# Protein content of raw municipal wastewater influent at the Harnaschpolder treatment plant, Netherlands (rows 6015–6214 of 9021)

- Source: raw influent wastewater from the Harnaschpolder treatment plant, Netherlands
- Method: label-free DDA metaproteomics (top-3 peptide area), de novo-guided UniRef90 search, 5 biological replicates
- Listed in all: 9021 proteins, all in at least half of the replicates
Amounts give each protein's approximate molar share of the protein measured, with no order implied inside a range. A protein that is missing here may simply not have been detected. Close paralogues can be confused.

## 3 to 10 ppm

| id | description | matched species |
| --- | --- | --- |
| A0A095Y8T9 | Glutamine synthetase |  |
| A0A0D6TJM3 | Nitrite reductase |  |
| A0A145X130 | Ferric uptake regulation protein |  |
| A0A178FZP7 | OmpW family protein |  |
| A0A1A7KMU6 | Small ribosomal subunit protein uS2 |  |
| A0A1C5Z8B8 | Glutamate dehydrogenase |  |
| A0A1G6DSW1 | ABC-type glycerol-3-phosphate transport system substrate-binding protein |  |
| A0A1I4RNI0 | Phasin family protein |  |
| A0A1I5V3G5 | Electron transfer flavoprotein alpha subunit apoprotein |  |
| A0A1J5C639 | Acyl-CoA dehydrogenase |  |
| A0A1U9JJS6 | Malate dehydrogenase |  |
| A0A2G2G9C7 | Argininosuccinate synthase |  |
| A0A3D4LQP3 | Flagellin |  |
| A0A453TAY4 | chitinase | Aegilops tauschii |
| A0A485GIN8 |  |  |
| A0A494T9X7 | Isoleucine--tRNA ligase |  |
| A0A4Q0ZSK0 |  |  |
| A0A4Q1A8B6 |  |  |
| A0A522FZX1 | Large ribosomal subunit protein uL1 |  |
| A0A5C0U981 | phosphoserine phosphatase |  |
| A0A5C7YIR8 | Nitrite reductase |  |
| A0A5J6QEI3 | Elongation factor Tu |  |
| A0A653W2Y7 | Assimilatory nitrate reductase catalytic subunit |  |
| A0A7U9MSY7 | D-galactose/methyl-galactoside binding periplasmic protein MglB |  |
| A0A7U9SG83 | Large ribosomal subunit protein bL12 |  |
| A0A7W2FVU9 | 2 3 4 5-tetrahydropyridine-2 6-dicarboxylate N-succinyltransferase |  |
| A0A7X8L2T9 | Acyl-CoA dehydrogenase |  |
| A0A7Y8Q6H1 | Aldehyde dehydrogenase family protein |  |
| A0A8E0V829 | Phosphoenolpyruvate carboxykinase (ATP) |  |
| A0A8J7VMS2 | Catalase |  |
| A0A928FJI4 | NADH peroxidase |  |
| A0A943UQY9 | Phosphoserine aminotransferase |  |
| A0A943UU08 | Uncharacterized protein |  |
| A0A945SQS0 | Enolase |  |
| A0A953KWU0 | DNA-directed RNA polymerase subunit beta' |  |
| A0A9E0IFB7 | Ethanolamine utilization microcompartment protein EutM |  |
| A0A9E1GSH3 | Glyceraldehyde-3-phosphate dehydrogenase |  |
| A0AA43I199 | Pyrophosphate--fructose 6-phosphate 1-phosphotransferase |  |
| ABW99_19620 | Superoxide dismutase | Pandoraea thiooxydans |
| aceA | Isocitrate lyase | Pseudomonas poae |
| ackA | Acetate kinase | Arcobacter ellisii |
| acnB | Aconitate hydratase B | Aliivibrio fischeri |
| acpP_3 | Acyl carrier protein | Pseudomonas fluorescens |
| AF80_04535 | O-acetylhomoserine aminocarboxypropyltransferase | Aliarcobacter butzleri |
| ahpC | Alkyl hydroperoxide reductase C | Stutzerimonas stutzeri |
| argG | Argininosuccinate synthase | Laribacter hongkongensis |
| argG | Argininosuccinate synthase | Aliarcobacter butzleri |
| aspS | Aspartate--tRNA ligase | Lentibacillus populi |
| atpA | ATP synthase subunit alpha | Quisquiliibacterium transsilvanicum |
| atpD | ATP synthase subunit beta | Zoogloea ramigera |
| atpG | ATP synthase gamma chain | Psychrobacter arcticus |
| B0174_04110 | Cytochrome C | Arcobacter caeni |
| B0174_10250 | Glutamate synthase large subunit | Arcobacter caeni |
| BRADI_1g29887v3 | chitinase | Brachypodium distachyon |
| C5O18_04090 | Aconitate hydratase B | Amnimonas aquatica |
| carB | Carbamoyl phosphate synthase large chain | Arcobacter sp. AZ-2023 |
| CG710_012505 | Glutamate dehydrogenase | Lachnotalea glycerini |
| CRV04_10655 | Glutamate synthase large subunit | Candidatus Marinarcus aquaticus |
| cysK1 | Cysteine synthase | Aliarcobacter thereius |
| dnaK | Chaperone protein DnaK | Oryzisolibacter propanilivorax |
| DW028_00400 | Methylmalonyl-CoA carboxyltransferase 5S subunit | Agathobacter rectalis |
| DW193_12970 | SusC/RagA family TonB-linked outer membrane protein | Phocaeicola vulgatus |
| E6C50_16085 | Nitrite reductase | Flavobacterium supellecticarium |
| EGF | Pro-epidermal growth factor | Homo sapiens |
| eno | Enolase | Jeotgalibaca dankookensis |
| eno | Enolase | Phocaeicola vulgatus |
| era | GTPase Era | Malaciobacter halophilus |
| era | GTPase Era | Arcobacter nitrofigilis |
| era | GTPase Era | Halarcobacter anaerophilus |
| eutM | Ethanolamine utilization microcompartment protein EutM | Pseudomonas nicosulfuronedens |
| eutM | Ethanolamine utilization microcompartment protein EutM | Pseudothauera rhizosphaerae |
| F7D25_11270 | Imelysin | Segatella copri |
| F7D73_08005 | RagB/SusD family nutrient uptake outer membrane protein | Segatella copri |
| F7D74_09135 | TonB-dependent receptor | Segatella copri |
| F7V990 | Phosphoenolpyruvate carboxykinase (ATP) |  |
| F946_01786 | phosphoserine phosphatase | Acinetobacter johnsonii |
| fdhA | Formate dehydrogenase N alpha subunit selenocysteine-containing | Aliarcobacter skirrowii |
| G2HT65 | succinate dehydrogenase |  |
| gap | Glyceraldehyde-3-phosphate dehydrogenase | Oceanimonas baumannii |
| gdhB | Glutamate dehydrogenase | Prevotella lacticifex |
| gltB | Glutamate synthase large subunit | Malaciobacter pacificus |
| groL1 | Chaperonin GroEL | Formosimonas limnophila |
| GSF12_04065 | Long-chain fatty acid transporter | Faucicola osloensis |
| gshB | Glutathione synthetase | Acinetobacter bohemicus |
| HF992_07445 | Gluconate 5-dehydrogenase | Streptococcus ovuberis |
| HMPREF1202_00441 | Carbohydrate ABC transporter substrate-binding protein | [Ruminococcus] lactaris |
| J3CHL1 | Chaperonin GroEL |  |
| lacE_4 | Lactose-binding protein | Blautia obeum |
| LPB137_12275 | Peroxidase | Poseidonibacter parvus |
| LPB137_13280 | Flagellin | Poseidonibacter parvus |
| mmdA | Methylmalonyl-CoA decarboxylase subunit alpha | Veillonella parvula |
| nasC | Assimilatory nitrate reductase catalytic subunit | Flavobacterium glycines |
| ndk | Nucleoside diphosphate kinase | Agitococcus lubricus |
| NGX11_10745 | Peroxiredoxin | Aliarcobacter cryaerophilus |
| NHF51_06840 | TIGR02647 family protein | Aeromonas encheleia |
| pduA_1 | Propanediol utilization protein PduA | [Ruminococcus] torques |
| pepA | Probable cytosol aminopeptidase | Acinetobacter johnsonii |
| pepA | Probable cytosol aminopeptidase | Aliarcobacter cryaerophilus |
| pgk | Phosphoglycerate kinase | Catenibacillus scindens |
| Premu_1194 | Pyruvate ferredoxin/flavodoxin oxidoreductase | Hallella multisaccharivorax |
| R5AQU3 | Phosphoenolpyruvate carboxykinase (ATP) |  |
| R5ZTE4 | Glutamine synthetase catalytic region |  |
| R6AUJ4 | S-layer protein |  |
| R6FHL5 | Chaperone protein DnaK |  |
| R6M486 | ATP synthase subunit alpha |  |
| R7JK41 | Solute-binding protein family 5 domain-containing protein |  |
| rbsB_3 | D-ribose-binding periplasmic protein | Blautia wexlerae |
| ribH | 6,7-dimethyl-8-ribityllumazine synthase | Acinetobacter baylyi |
| RJG51_05075 | Peroxiredoxin | Arcobacter sp. AZ-2023 |
| RJG54_07320 | Peroxiredoxin | Arcobacter sp. AZ-2023 |
| RMQ66_02320 | Peroxiredoxin | Arcobacter sp. AZ-2023 |
| rplA | Large ribosomal subunit protein uL1 | Streptococcus parauberis |
| rplB | Large ribosomal subunit protein uL2 | Blautia liquoris |
| rplB | Large ribosomal subunit protein uL2 | Roseburia faecis |
| rplD | Large ribosomal subunit protein uL4 | Subdoligranulum variabile |
| rplD | Large ribosomal subunit protein uL4 | Moraxella macacae |
| rplN | Large ribosomal subunit protein uL14 | Agathobacter rectalis |
| rplO | Large ribosomal subunit protein uL15 | Cloacibacterium normanense |
| rplS | Large ribosomal subunit protein bL19 | Acinetobacter bohemicus |
| rpsC | Small ribosomal subunit protein uS3 | Tolumonas auensis |
| rpsD | Small ribosomal subunit protein uS4 | Arcobacter sp. AZ-2023 |
| rpsI | Small ribosomal subunit protein uS9 | Ralstonia nicotianae |
| rpsK | Small ribosomal subunit protein uS11 | Phocaeicola vulgatus |
| rpsK | Small ribosomal subunit protein uS11 | Bacteroides coprosuis |
| rpsK | Small ribosomal subunit protein uS11 | Candidatus Caccoplasma intestinavium |
| rsca | Basic endochitinase A | Secale cereale |
| rscc | Basic endochitinase C | Secale cereale |
| SAMN04488104_10714 | Assimilatory nitrate reductase catalytic subunit | Algoriphagus faecimaris |
| serC | Phosphoserine aminotransferase | Phocaeicola coprophilus |
| Tci_000380 | Multifunctional fusion protein | Tanacetum cinerariifolium |
| tig | Trigger factor | Paenalkalicoccus suaedae |
| tpiA | Triosephosphate isomerase | Phocaeicola coprocola |
| tpiA | Triosephosphate isomerase | Aeromonas caviae |
| tsf | Elongation factor Ts | Streptococcus suis |
| tuf | Elongation factor Tu | Isachenkonia alkalipeptolytica |
| UniRef100_UPI000501CB45 | triose-phosphate isomerase |  |
| UniRef100_UPI00051BE084 | F0F1 ATP synthase subunit beta |  |
| UniRef100_UPI0005B4CE60 | triose-phosphate isomerase |  |
| UniRef100_UPI0009CD840F | 50S ribosomal protein L18 |  |
| UniRef100_UPI000E4890A2 | phosphopyruvate hydratase |  |
| UniRef100_UPI000E4A0618 | phosphopyruvate hydratase |  |
| UniRef100_UPI000E538659 | phosphopyruvate hydratase |  |
| UniRef100_UPI0013D05732 | phosphoenolpyruvate carboxykinase (ATP) |  |
| UniRef100_UPI0016520C64 | flagellin |  |
| UniRef100_UPI001C2C0C82 | phosphopyruvate hydratase |  |
| UniRef100_UPI002164F24E | phosphopyruvate hydratase |  |
| UniRef100_UPI0021B21852 | peroxiredoxin |  |
| UniRef100_UPI0021B58CD0 | aldehyde dehydrogenase family protein |  |
| UniRef100_UPI0021B5B801 | flagellin |  |
| UniRef100_UPI0021B69B5E | carbamoyl-phosphate synthase large subunit |  |
| UniRef100_UPI0021B6BD9F | 30S ribosomal protein S4 |  |
| UniRef100_UPI0023C5E26A | molecular chaperone DnaK |  |
| UniRef100_UPI00249EE0EE | formate C-acetyltransferase |  |
| UniRef100_UPI00259BE44C | 30S ribosomal protein S11 |  |
| UniRef100_UPI0029B4C98D | flagellin |  |
| UniRef100_UPI0029BA0748 | formate dehydrogenase subunit alpha |  |
| UniRef90_UPI00042485B9 | type I glyceraldehyde-3-phosphate dehydrogenase |  |
| UniRef90_UPI000B25AD56 | hypothetical protein |  |
| UniRef90_UPI000D10E7CB | NAD-dependent epimerase/dehydratase family protein |  |
| UniRef90_UPI00100A2DD8 |  |  |
| UniRef90_UPI0011235665 | bifunctional phosphoserine phosphatase/homoserine phosphotransferase ThrH |  |
| UniRef90_UPI001178A803 | excinuclease ABC subunit UvrA |  |
| UniRef90_UPI0012309B8B | response regulator |  |
| UniRef90_UPI00125010CB | BapA prefix-like domain-containing protein |  |
| UniRef90_UPI0012919B88 | TonB-dependent receptor |  |
| UniRef90_UPI0018A33699 | malate synthase G |  |
| UniRef90_UPI001C08A7D5 | hypothetical protein |  |
| UniRef90_UPI001C08D56C | hypothetical protein |  |
| UniRef90_UPI001C090469 | hypothetical protein |  |
| UniRef90_UPI001C1158A6 | UDP-N-acetylmuramoyl-L-alanine--D-glutamate ligase |  |
| UniRef90_UPI001C483E04 | hypothetical protein |  |
| UniRef90_UPI001C5C1569 | methylmalonyl-CoA mutase small subunit |  |
| UniRef90_UPI001EFB4B50 | DNA-directed RNA polymerase subunit alpha |  |
| UniRef90_UPI001FAB095F | ABC transporter substrate-binding protein |  |
| UniRef90_UPI0020218AF4 | 30S ribosomal protein S2 |  |
| UniRef90_UPI0020911AF6 | hypothetical protein |  |
| UniRef90_UPI0020C67786 |  |  |
| UniRef90_UPI002168E4A0 | bifunctional phosphoserine phosphatase/homoserine phosphotransferase ThrH |  |
| UniRef90_UPI00216B4CB3 | SusC/RagA family TonB-linked outer membrane protein |  |
| UniRef90_UPI00241E8F4A | TCP-1/cpn60 chaperonin family protein |  |
| UniRef90_UPI00242E7F1A | type I glyceraldehyde-3-phosphate dehydrogenase |  |
| UniRef90_UPI00244A643F | bifunctional phosphoserine phosphatase/homoserine phosphotransferase ThrH |  |
| UniRef90_UPI0024809E34 | xylose isomerase |  |
| UniRef90_UPI0025D2E5E6 | 50S ribosomal protein L2 |  |
| UniRef90_UPI0025E4C1DB | cell surface protein |  |
| UniRef90_UPI0025F3FEAE | branched-chain amino acid ABC transporter substrate-binding protein |  |
| UniRef90_UPI0025FC7DF8 | carbon monoxide dehydrogenase/acetyl-CoA synthase methytransferase subunit |  |
| UniRef90_UPI00260997C7 | phosphopyruvate hydratase |  |
| UniRef90_UPI00260CB4EE | malate dehydrogenase |  |
| UniRef90_UPI002626696E | BapA prefix-like domain-containing protein |  |
| UniRef90_UPI002628081D | porin |  |
| UniRef90_UPI002666949B | 50S ribosomal protein L14 |  |
| UniRef90_UPI00271ADAA7 | porin |  |
| UniRef90_UPI00272C8728 | 30S ribosomal protein S11 |  |
| UniRef90_UPI00272EB305 | molybdopterin-dependent oxidoreductase |  |
| UniRef90_UPI00272F2AF5 | DNA-directed RNA polymerase subunit beta |  |
| UniRef90_UPI0028A7CEFF | 50S ribosomal protein L15 |  |
| UniRef90_UPI0028DFF69D | flagellin |  |
| UniRef90_UPI00294B2226 | RagB/SusD family nutrient uptake outer membrane protein |  |
| UniRef90_UPI00301A6E28 | YadA C-terminal domain-containing protein |  |